## Homo sapiens NME2 Nucleoside diphosphate kinase B [P22392] (entries 1 to 262 of 1049)

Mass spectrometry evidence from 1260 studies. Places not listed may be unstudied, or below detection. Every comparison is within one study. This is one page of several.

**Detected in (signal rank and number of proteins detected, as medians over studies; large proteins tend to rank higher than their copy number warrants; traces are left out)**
* MAST109 cells | #4 of 8700 (1 study)
* IMR-32 cells | #7 of 3200 (1 study)
* Mast97 cells | #13 of 8700 (1 study)
* KCNR cells | #19 of 8700 (1 study)
* cancer cell lines | #21 of 7300 (1 study)
* SW1463 cells | #25 of 8600 (1 study)
* colon cancer cells | #22 of 6100 (1 study)
* lymphoma cell lines | #27 of 9100 (1 study)
* Flp-In 293 cells | #30 of 7700 (1 study)
* H1299 cells | #30 of 7300 (3 studies, 8 to 69)
* BT40 cells | #25 of 4600 (1 study)
* LX-2 cells | #33 of 7300 (2 studies, 16 to 50)
* BE(2)-C cells | #29 of 5400 (2 studies, 21 to 37)
* SK-N-BE(2) cells (Homo sapiens with Human alphaherpesvirus 3) | #30 of 5600 (1 study)
* HaCaT cells (Homo sapiens with Human alphaherpesvirus 1) | #31 of 5800 (1 study)
* PSN1 cells | #39 of 8900 (1 study)
* SK-HEP-1 cells | #25 of 3600 (1 study)
* JeKo-1 cells | #31 of 5500 (1 study)
* PC-3 cells | #31 of 5200 (9 studies, middle half 12 to 69)
* BT-474 cells | #33 of 5800 (4 studies, 17 to 440)
* Huh7 xenograft tumor (Homo sapiens with Mus musculus) | #29 of 4400 (1 study)
* A2780 cells | #35 of 6100 (4 studies, 29 to 260)
* A549-ACE2 cells (Homo sapiens with Severe acute respiratory syndrome-related coronavirus) | #34 of 5700 (1 study)
* HCC1937 cells | #30 of 4100 (1 study)
* QH cells | #29 of 3500 (1 study)
* PANC-1 cells | #36 of 5300 (9 studies, middle half 26 to 59)
* Expi293F cells | #29 of 3400 (1 study)
* SK-N-BE(2) cells | #41 of 6600 (2 studies, 36 to 46)
* PANC-1 and stellate cell co-culture | #23 of 2000 (1 study)
* MFM223 and MDA-MB-231 cells | #43 of 6900 (1 study)
* BJ fibroblasts | #26 of 2500 (1 study)
* HEK293T cells (Homo sapiens with Severe acute respiratory syndrome coronavirus 2) | #38 of 5200 (1 study)
* VCaP cells | #45 of 7100 (1 study)
* NCI-H1650 cells | #31 of 3300 (1 study)
* H1792 cells | #29 of 2900 (1 study)
* OVCAR-8 cells | #43 of 6000 (3 studies, 23 to 77)
* OVCAR-3 cells | #48 of 7300 (3 studies, 46 to 500)
* U251 cells | #46 of 6600 (2 studies, 37 to 56)
* RD cells | #52 of 7700 (2 studies, 35 to 68)
* MM6 cells | #46 of 5900 (1 study)
* cultured cancer cells | #55 of 8300 (1 study)
* MelJuSo cells | #51 of 6700 (1 study)
* HBEC3-KT cells | #43 of 4600 (1 study)
* Merkel cell carcinoma xenograft tumor (Homo sapiens with Mus musculus) | #66 of 11000 (1 study)
* RCC4 cells | #52 of 6300 (1 study)
* Mono-Mac-6 cells | #51 of 6000 (1 study)
* SW48 cells | #39 of 3400 (1 study)
* HUVEC-CS cells | #52 of 5900 (1 study)
* aortic smooth muscle cells | #49 of 5300 (1 study)
* SK-MEL-239 cells | #47 of 4700 (1 study)
* A431/CCKBR cells | #41 of 3500 (1 study)
* SET-2 cells | #54 of 5900 (1 study)
* AGS cells | #51 of 5300 (3 studies, 44 to 65)
* HEK293 cells | #56 of 6200 (34 studies, middle half 32 to 160)
* CFPAC-1 cells | #34 of 2300 (1 study)
* SW480 cells | #64 of 7900 (5 studies, 30 to 970)
* hESC-derived organoids | #61 of 7200 (1 study)
* pheochromocytoma cells | #44 of 3600 (1 study)
* OECM-1 cells | #60 of 6700 (1 study)
* MDA-MB-415 cells | #47 of 4000 (1 study)
* 451Lu cells | #47 of 4000 (1 study)
* H4 neuroglioma cells | #44 of 3500 (1 study)
* 22Rv1 cells | #54 of 5200 (7 studies, 8 to 350)
* RKO cells | #58 of 5900 (7 studies, 37 to 170)
* PLB-985 cells | #58 of 5900 (1 study)
* LS174T cells | #45 of 3500 (1 study)
* A375 cells | #58 of 5800 (13 studies, middle half 39 to 230)
* bronchial epithelial cells (Homo sapiens with Severe acute respiratory syndrome coronavirus 2) | #56 of 5400 (1 study)
* A549 cells (Homo sapiens with Influenza B virus) | #57 of 5300 (1 study)
* bronchial epithelial cells | #58 of 5500 (1 study)
* SKM-1 cells | #61 of 6000 (1 study)
* patient-derived glioblastoma cells | #51 of 4100 (1 study)
* Jurkat cells | #60 of 5600 (13 studies, middle half 34 to 110)
* bronchial epithelial cells (Homo sapiens with Severe acute respiratory syndrome-related coronavirus) | #59 of 5400 (1 study)
* trophectoderm-like cells | #75 of 8600 (1 study)
* KG-1 cells | #63 of 6000 (1 study)
* pancreatic ductal adenocarcinoma xenograft (Homo sapiens with Mus musculus) | #43 of 2800 (1 study)
* 2102Ep cells | #46 of 3200 (1 study)
* GAMG cells | #68 of 7000 (2 studies, 54 to 82)
* stem cell-derived cerebral organoids | #61 of 5600 (1 study)
* DLD-1 cells | #56 of 4600 (7 studies, 29 to 340)
* HFF-1 cells (Homo sapiens with Monkeypox virus) | #46 of 3000 (1 study)
* ChiPS4 cells | #52 of 3900 (1 study)
* OCI-AML3 cells | #60 of 5100 (2 studies, 57 to 64)
* HPDE cells | #44 of 2500 (1 study)
* ovarian tumor | #76 of 7700 (2 studies, 40 to 110)
* HepG2 cells | #72 of 6700 (17 studies, middle half 54 to 330)
* SUIT-2 cells | #44 of 2500 (1 study)
* perirhinal cortex | #62 of 4900 (1 study)
* OE19 cells | #51 of 3200 (1 study)
* HEK293T cells | #66 of 5400 (35 studies, middle half 38 to 160)
* SIG-M5 cells | #69 of 5800 (1 study)
* AMO-1 cells | #66 of 5300 (1 study)
* gastric cancer cell lines | #79 of 7500 (1 study)
* RS4;11 cells | #70 of 5800 (1 study)
* SD-1 cells | #70 of 5700 (1 study)
* T47D cells | #60 of 4300 (8 studies, middle half 34 to 88)
* pancreatic cancer cell lines | #55 of 3500 (1 study)
* A549 cells (Homo sapiens with Severe acute respiratory syndrome coronavirus 2) | #63 of 4500 (3 studies, 32 to 120)
* Ishikawa cells | #68 of 5400 (2 studies, 36 to 100)
* BT-20 cells | #59 of 4000 (1 study)
* HT-29 cells | #80 of 7100 (6 studies, 24 to 330)
* BeWo b30 cells | #60 of 4000 (1 study)
* pancreatic stellate cells | #50 of 2800 (2 studies, 26 to 75)
* H441 cells | #84 of 7600 (3 studies, 66 to 120)
* HLE-B3 cells | #66 of 4600 (1 study)
* A549 cells | #78 of 6200 (27 studies, middle half 52 to 130)
* PL-21 cells | #75 of 5700 (1 study)
* EOL-1 cells | #76 of 5900 (1 study)
* AC16 cells | #80 of 6500 (2 studies, 76 to 84)
* PC-3 and PC-3M cells | #51 of 2600 (1 study)
* dermal lymphatic endothelial cells | #69 of 4600 (1 study)
* SH-SY5Y cells | #87 of 7300 (14 studies, middle half 52 to 170)
* differentiated neural progenitor cells | #79 of 5900 (1 study)
* WM239A cells | #88 of 7200 (1 study)
* HCT116 cells | #77 of 5400 (27 studies, middle half 39 to 190)
* myotubes | #62 of 3500 (2 studies, 57 to 66)
* OMM2.5 cells | #61 of 3400 (1 study)
* low-grade serous ovarian carcinoma cell lines | #78 of 5500 (1 study)
* C3A cells | #62 of 3400 (1 study)
* iPSC-derived dopaminergic neurons | #99 of 8800 (1 study)
* OCI cells | #57 of 2900 (1 study)
* U-87 MG cells | #76 of 5200 (4 studies, 46 to 92)
* LS1034 cells | #95 of 7900 (1 study)
* MKL-1 cells (Homo sapiens with Merkel cell polyomavirus) | #68 of 3900 (1 study)
* HAP1 cells | #92 of 7000 (8 studies, middle half 52 to 190)
* lung adenocarcinoma | #76 of 4800 (2 studies, 58 to 95)
* SK-N-SH cells (Homo sapiens with Severe acute respiratory syndrome coronavirus 2) | #75 of 4600 (1 study)
* MIA PaCa-2 cells | #80 of 5200 (11 studies, middle half 53 to 210)
* MV4-11 cells | #91 of 6700 (5 studies, 13 to 150)
* dermal fibroblasts | #84 of 5700 (9 studies, middle half 79 to 200)
* bone marrow mesenchymal progenitor cells | #66 of 3500 (1 study)
* iPSC-derived myoblasts | #85 of 5700 (1 study)
* tumor pericytes | #84 of 5600 (1 study)
* OE33 cells | #76 of 4600 (2 studies, 42 to 110)
* MCF-7 cells | #73 of 4200 (27 studies, middle half 44 to 220)
* GP2d cells | #89 of 6200 (1 study)
* ERα-CALUX cells | #78 of 4700 (1 study)
* A-498 cells | #98 of 7400 (1 study)
* HPNE cells | #59 of 2600 (2 studies, 48 to 70)
* entorhinal cortex | #81 of 4800 (1 study)
* KG-1a cells | #91 of 6000 (1 study)
* CA1 region of hippocampus | #86 of 5300 (1 study)
* PNT1A cells | #86 of 5300 (1 study)
* PL45 cells | #59 of 2500 (1 study)
* blastocyst | #91 of 5800 (1 study)
* HEL92.1.7 cells | #92 of 5800 (1 study)
* foreskin fibroblasts | #66 of 3000 (3 studies, 39 to 340)
* liver sinusoidal endothelial cells | #100 of 6800 (1 study)
* peripheral blood leukocytes | #78 of 4100 (1 study)
* T24 cells | #67 of 3000 (3 studies, 65 to 71)
* H4 cells | #88 of 5100 (1 study)
* MM.1S cells | #94 of 5600 (6 studies, 41 to 2300)
* HMy2.C1R cells | #110 of 7700 (1 study)
* UT-7 cells | #97 of 5900 (1 study)
* hepatic progenitor cells | #74 of 3400 (1 study)
* K562 cells | #98 of 5900 (20 studies, middle half 39 to 270)
* MCF10A cells | #75 of 3400 (7 studies, 21 to 540)
* glioma stem cells | #110 of 7000 (3 studies, 60 to 140)
* A549-ACE2 cells | #97 of 5700 (3 studies, 37 to 3100)
* Kasumi-1 cells | #92 of 5000 (2 studies, 48 to 140)
* podocytes | #66 of 2700 (2 studies, 61 to 72)
* Caki-2 cells | #39 of 910 (1 study)
* head and neck squamous cell carcinoma tumor | #120 of 9200 (1 study)
* CD34+ hematopoietic stem/progenitor cells | #110 of 7000 (1 study)
* CHLA-266 cells | #69 of 2700 (1 study)
* Caki-1 cells | #62 of 2200 (1 study)
* HCC38 cells | #41 of 960 (1 study)
* RPMI-8226 cells | #100 of 6200 (2 studies, 39 to 170)
* HPAF-II cells | #69 of 2700 (3 studies, 26 to 100)
* NCI-H1568 cells | #110 of 7200 (1 study)
* cholangiocytes | #120 of 7500 (1 study)
* Huh1 cells | #100 of 5900 (2 studies, 27 to 180)
* Capan-2 cells | #82 of 3700 (2 studies, 55 to 110)
* BT-549 cells | #100 of 5900 (4 studies, 70 to 200)
* Hs 766T cells | #72 of 2700 (1 study)
* Hs68 cells | #47 of 1200 (1 study)
* U2OS cells | #110 of 5900 (16 studies, middle half 56 to 430)
* fibroblasts (Homo sapiens with Murine respirovirus) | #120 of 7300 (1 study)
* WI-38 cells | #70 of 2500 (1 study)
* SW620 cells | #99 of 5000 (4 studies, 34 to 110)
* pancreatic cancer cells | #110 of 6300 (3 studies, 32 to 1300)
* fibroblasts (Homo sapiens with human cytomegalovirus) | #110 of 6600 (1 study)
* RPTEC/TERT1 cells | #89 of 4000 (1 study)
* HEK293 Flp-In cells | #130 of 8400 (1 study)
* teratoma | #84 of 3400 (1 study)
* bone marrow | #90 of 3800 (2 studies, 25 to 150)
* A549-ACE2 cells (Homo sapiens with Severe acute respiratory syndrome coronavirus 2) | #110 of 5700 (3 studies, 32 to 2800)
* aortic endothelial cells | #88 of 3700 (1 study)
* myoblasts | #75 of 2700 (2 studies, 51 to 99)
* brain microvascular endothelial cells | #98 of 4500 (4 studies, 72 to 180)
* MDA-MB-231 cells | #99 of 4600 (30 studies, middle half 61 to 180)
* neural progenitor cells | #120 of 7300 (3 studies, 18 to 320)
* leukemic stem/progenitor cells | #130 of 7800 (1 study)
* HFF-1 cells (Homo sapiens with Human betaherpesvirus 5) | #100 of 5100 (1 study)
* mobilized peripheral blood CD34+ cells | #140 of 8300 (1 study)
* germinal vesicle oocytes | #120 of 6000 (1 study)
* umbilical vein endothelial cells | #110 of 5600 (4 studies, 52 to 180)
* THP-1 cells (Homo sapiens with Semliki Forest virus) | #100 of 4900 (1 study)
* ACH-3P cells | #77 of 2600 (1 study)
* MOLM-13 cells | #110 of 4800 (4 studies, 4 to 150)
* iPSC-derived microglia | #110 of 5000 (2 studies, 100 to 120)
* endometrium | #96 of 4000 (1 study)
* H9 embryonic stem cells | #100 of 4600 (1 study)
* LNCaP cells | #110 of 5000 (8 studies, middle half 96 to 250)
* RPE1 cells | #82 of 2900 (5 studies, 68 to 240)
* Ramos cells | #100 of 4500 (3 studies, 28 to 170)
* HFF-1 cells | #110 of 5400 (3 studies, 49 to 140)
* OV81.2 cells | #130 of 7200 (1 study)
* OCI-AML2 cells | #120 of 6100 (1 study)
* H460 cells | #110 of 4800 (2 studies, 32 to 190)
* 2-cell embryo | #120 of 6100 (1 study)
* astrocytes (Homo sapiens with Severe acute respiratory syndrome coronavirus 2) | #120 of 5600 (1 study)
* dental pulp stem cells | #110 of 4400 (1 study)
* HFFF-TERT fibroblasts (Homo sapiens with human cytomegalovirus) | #120 of 5800 (1 study)
* ME-1 cells | #120 of 5800 (1 study)
* SNU-387 cells | #130 of 6300 (2 studies, 27 to 230)
* DKFZ-BT40 cells | #120 of 5600 (1 study)
* OCI-AML5 cells | #130 of 5900 (1 study)
* hippocampal graft (Homo sapiens with Mus musculus) | #140 of 7600 (1 study)
* HT-1080 cells | #120 of 5000 (3 studies, 33 to 2700)
* SNU-423 cells | #130 of 6600 (1 study)
* OPM-2 cells | #150 of 8100 (1 study)
* HaCaT cells | #80 of 2300 (10 studies, middle half 58 to 110)
* mammary epithelial and breast cancer cell lines | #110 of 4300 (1 study)
* endometrial stromal cells | #60 of 1300 (1 study)
* myoblasts (Homo sapiens with Zika virus) | #97 of 3300 (1 study)
* keratinocytes | #110 of 4200 (5 studies, 36 to 440)
* JHOC-5 cells | #140 of 6900 (2 studies, 110 to 180)
* HL-60 cells | #120 of 4800 (4 studies, 74 to 630)
* KGN cells | #120 of 4600 (2 studies, 96 to 150)
* pericytes (Homo sapiens with Human immunodeficiency virus 1 with Severe acute respiratory syndrome coronavirus 2) | #140 of 6500 (1 study)
* retinal pigment epithelium | #150 of 7100 (1 study)
* H1975 cells | #99 of 3000 (1 study)
* prostate tumor xenograft | #70 of 1500 (1 study)
* microglia | #150 of 7200 (1 study)
* NT2-D1 cells | #130 of 4800 (1 study)
* hepatic stellate cells | #150 of 6400 (1 study)
* oral squamous cell carcinoma | #120 of 4600 (1 study)
* T-ALL cells | #85 of 2100 (1 study)
* iPSC-derived cardiomyocytes | #150 of 6500 (3 studies, 110 to 270)
* CuFi-5 cells | #110 of 3700 (1 study)
* HK-2 cells (Homo sapiens with Severe acute respiratory syndrome coronavirus 2) | #120 of 4300 (1 study)
* NT2 cells | #150 of 6100 (2 studies, 74 to 220)
* AC16 cells (Homo sapiens with Severe acute respiratory syndrome coronavirus 2) | #130 of 4400 (1 study)
* MEG-01 cells | #160 of 7300 (2 studies, 79 to 250)
* skin organoid epidermis | #170 of 7100 (1 study)
* LUHMES cells | #140 of 4700 (2 studies, 15 to 260)
* imBMEP-A cells | #120 of 3500 (1 study)
* HFFF-TERT fibroblasts | #170 of 6900 (2 studies, 160 to 170)
* hepatocyte-like cells | #120 of 3300 (1 study)
* A549-hACE2 cells (Homo sapiens with Severe acute respiratory syndrome coronavirus 2) | #170 of 6700 (1 study)
* organotypic epidermis | #170 of 6700 (1 study)
* KURAMOCHI cells | #140 of 5100 (1 study)
* Hs 578T cells | #150 of 5500 (1 study)
* EBC-1 cells | #140 of 5000 (2 studies, 110 to 180)
* A549-hACE2 cells | #170 of 6700 (1 study)
* NLF cells | #120 of 3600 (1 study)
* ReN-derived astrocytes | #100 of 2300 (1 study)
* enteroids | #160 of 6300 (1 study)
* induced pluripotent stem cells | #180 of 7200 (15 studies, middle half 120 to 660)
* LN-229 cells | #92 of 2000 (2 studies, 50 to 140)